AHA1 Hsp90 co-chaperone AHA1, Saccharomyces cerevisiae

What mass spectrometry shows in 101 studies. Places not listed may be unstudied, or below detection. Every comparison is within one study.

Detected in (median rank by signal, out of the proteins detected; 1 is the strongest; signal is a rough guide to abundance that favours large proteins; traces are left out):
- cultured cells [#570 of 3000 (87 studies, middle half 460 to 650)]
- meiotic cells [#580 of 2600 (1 study)]
- colonies [#860 of 2500 (1 study)]

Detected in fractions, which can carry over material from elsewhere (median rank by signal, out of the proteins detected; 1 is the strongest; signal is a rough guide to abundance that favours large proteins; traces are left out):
- cultured cells, carbonate-washed membranes [#200 of 2900 (1 study)]
- cultured cells, nucleus [#220 of 3300 (1 study)]
- cultured cells, crude membranes [#400 of 3500 (1 study)]
- cultured cells, cytosol [#360 of 2600 (1 study)]
- cultured cells, 78,000 g pellet [#510 of 2800 (1 study)]
- cultured cells, soluble fraction [#460 of 2200 (2 studies, 440 to 480)]
- cultured cells, insoluble fraction [#580 of 3000 (2 studies, 550 to 600)]
- cultured cells, ER membranes, Elo3 immunoisolation [#510 of 2100 (1 study)]
- cultured cells, ER membranes, Rtn1 immunoisolation [#460 of 1600 (1 study)]
- cultured cells, 24,000 g pellet [#670 of 3400 (1 study)]
- cultured cells, mitochondria [#750 of 3300 (2 studies, 580 to 910)]
- cultured cells, chromatin [#910 of 4300 (2 studies, 610 to 1200)]
- cultured cells, 12,000 g pellet [#840 of 3600 (1 study)]
- cultured cells, 1,000 g pellet [#1000 of 3900 (1 study)]
- cultured cells, 3,000 g pellet [#1100 of 3900 (1 study)]
- cultured cells, 6,000 g pellet [#1100 of 4000 (1 study)]

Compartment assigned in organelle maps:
- cytosol [yeast cells]

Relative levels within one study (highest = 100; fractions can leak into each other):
- fractions of cultured cells: carbonate-washed membranes 100, ER membranes, Rtn1 immunoisolation 82, crude membranes 57, whole 46
- fractions of cultured cells: cytosol 100, 78,000 g pellet 48, 24,000 g pellet 39, 1,000 g pellet 38, down to 6,000 g pellet 30

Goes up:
- wild-type Saccharomyces cerevisiae cells grown in SCD medium | rpn4 deletion vs wild type, both untreated | 1.7-fold (n=4)
- soluble fraction of Saccharomyces cerevisiae cultures | 37 °C for 30 min vs 25 °C | 2-fold (n=6)
- soluble fraction of Saccharomyces cerevisiae cultures | 37 °C for 30 min then recovery at 25 °C vs 25 °C | 2.6-fold (n=3)
- soluble fraction of Saccharomyces cerevisiae cultures | 42 °C for 30 min then recovery at 25 °C vs 25 °C | 2.3-fold (n=3)
- Saccharomyces cerevisiae chemostat cultures at dilution rate 0.2 per hour | nitrogen limitation (C/N 50) vs carbon limitation | 1.6-fold (n=2)
- Saccharomyces cerevisiae cells | 42 °C for 60 min vs 25 °C, wild type | 1.8-fold (n=3)
- Saccharomyces cerevisiae cells | 37 °C for 60 min vs 25 °C, wild type | 2.6-fold (n=2)
- Saccharomyces cerevisiae BY4741 cells grown in YPD | 41°C for 4 h vs 25°C, in wild-type | 4.2-fold (n=3)
- formaldehyde cross-linked total lysate (low-speed clarified) of Saccharomyces cerevisiae cells expressing Myc-tagged Tpk3 | heat stress (39 C) vs unstressed | 2.1-fold (n=3)
- high-speed sedimentation fractions of cross-linked lysate of Saccharomyces cerevisiae cells expressing Myc-tagged Tpk3 | heat stress (39 C) vs unstressed, supernatant fraction | 2.5-fold (n=3)
- haploid Saccharomyces cerevisiae cells grown in SCD medium | prior heat shock vs no heat shock, 1 h glucose starvation with antimycin A | 1.5-fold (n=4)
- mitochondria isolated from Saccharomyces cerevisiae YPH499 cells | 37 °C vs 23 °C in wild type | 3-fold (n=4)

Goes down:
- glucose-limited chemostat cultures of Saccharomyces cerevisiae CEN.PK113-7D | two-compartment scale-down system with glucose gradients vs single well-mixed chemostat | 1.7-fold (n=18)
- Saccharomyces cerevisiae cells | Hsf1 depletion with Msn2/Msn4 deletion vs wild type, at 37 °C for 60 min | 2-fold (n=3)
- Saccharomyces cerevisiae anchor-away strain cells | Hsf1 depletion with Msn2/Msn4 deletion vs control strain, at 37 °C for 30 min | 2.5-fold (n=3)
- Saccharomyces cerevisiae anchor-away strain cells | Hsf1 depletion with Msn2/Msn4 deletion vs control strain, at 42 °C for 30 min | 1.7-fold (n=3)

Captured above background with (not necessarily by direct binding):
- anti-GFP pull-downs from Saccharomyces cerevisiae cells expressing GFP or GFP-Sgt1 | GFP-Sgt1 pull-down vs GFP alone, at 30 °C | 2.6-fold (n=4)
- anti-GFP pull-downs from Saccharomyces cerevisiae cells expressing GFP or GFP-Sgt1 | GFP-Sgt1 pull-down vs GFP alone, after heat shock at 42 °C for 30 min | 2.8-fold (n=4)
- anti-FLAG pull-downs from Saccharomyces cerevisiae cells | Taf2-Flag pull-down vs untagged strain | 7.2-fold (n=3)
- anti-V5 pull-downs of V5-Pdr3 from W303 yeast cells vs anti-V5 pull-downs from W303 yeast cells (no V5 tag control) | V5-Pdr3 pull-down vs untagged control, both under import stress | 3.2-fold (n=2)

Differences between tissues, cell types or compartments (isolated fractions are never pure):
- high-speed sedimentation fractions of cross-linked lysate of Saccharomyces cerevisiae cells expressing Myc-tagged Tpk3 | pellet vs supernatant fraction, unstressed | 2.6-fold lower (n=3)
- Saccharomyces cerevisiae cells expressing Elo3 bait grown in SCD complete medium | Elo3-isolated ER membranes vs whole cell lysate | 2.5-fold higher (n=3)
- Saccharomyces cerevisiae cells expressing Rtn1 bait grown in SCD complete medium | Rtn1-isolated ER membranes vs whole cell lysate | 3.2-fold higher (n=3)

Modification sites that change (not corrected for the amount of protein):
- S159 phosphorylation (Q12449): Saccharomyces cerevisiae wild-type cells grown in synthetic dextrose complete medium | nitrogen starvation vs exponential growth, wild type | 1.8-fold lower (n=6)
- S173 phosphorylation (Q12449): Saccharomyces cerevisiae cells grown in SD medium | 8 days of starvation vs exponential growth, both untreated | quantified only in day 8 untreated (n=3)
- S173 phosphorylation (Q12449): Saccharomyces cerevisiae wild-type cells grown in synthetic dextrose complete medium | nitrogen starvation vs exponential growth, wild type | 1.6-fold lower (n=6)
- S173 phosphorylation (Q12449): Saccharomyces cerevisiae BY4741 cells | starvation vs exponential growth | 4.2-fold higher (n=2)
- S251 phosphorylation (Q12449): Saccharomyces cerevisiae wild-type cells grown in synthetic dextrose complete medium | nitrogen starvation vs exponential growth, wild type | 1.7-fold lower (n=6)